## Xenopus laevis a2m.S (Alpha-2-macroglobulin S homeolog precursor)

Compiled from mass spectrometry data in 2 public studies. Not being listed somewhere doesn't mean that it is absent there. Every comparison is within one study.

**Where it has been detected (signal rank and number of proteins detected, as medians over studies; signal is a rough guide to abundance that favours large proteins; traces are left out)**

• oocytes	no. 2800 of 5100 (1 study)

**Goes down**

• dexamethasone (48 h) vs not induced — Xenopus laevis A6-MCI kidney epithelial cells (inducible Multicilin) — 1.9× (n=3)
• dexamethasone (72 h) vs not induced — Xenopus laevis A6-MCI kidney epithelial cells (inducible Multicilin) — 2.1× (n=3)